## Ap4s1 AP complex subunit sigma in Rattus norvegicus [A0A0G2K410]

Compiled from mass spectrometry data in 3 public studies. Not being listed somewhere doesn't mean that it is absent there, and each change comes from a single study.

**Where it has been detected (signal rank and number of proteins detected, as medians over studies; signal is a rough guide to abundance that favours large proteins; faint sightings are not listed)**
neurointermediate lobe of pituitary: rank 4200 of 6800 (1 study)
INS-1E cells: rank 6600 of 10000 (1 study)

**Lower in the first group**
hearts of young Sprague-Dawley rats, males and females pooled | doxorubicin vs saline | 1.6× (n=6)

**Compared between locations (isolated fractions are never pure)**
Rattus norvegicus INS-1E cells | cytoplasm vs total lysate | 1.9× higher (n=3)